**Danio rerio ykt6 (Synaptobrevin homolog YKT6)**

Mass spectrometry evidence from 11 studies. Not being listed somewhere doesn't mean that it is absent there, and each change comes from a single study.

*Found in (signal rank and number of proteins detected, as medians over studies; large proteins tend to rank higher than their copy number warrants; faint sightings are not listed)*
• ventricle  #740 of 5000 (1 study)
• brain  #320 of 800 (1 study)
• atrium  #910 of 5300 (1 study)
• retina  #470 of 1300 (1 study)
• larval trunk  #1100 of 5700 (1 study)
• PAC2 cells  #1800 of 6400 (1 study)
• liver  #1800 of 5200 (1 study)
• embryo  #2200 of 5700 (2 studies, 930 to 3400)
• eye  #1600 of 2700 (1 study)
• sperm  #2400 of 4700 (1 study)
• larva  #3000 of 6000 (1 study)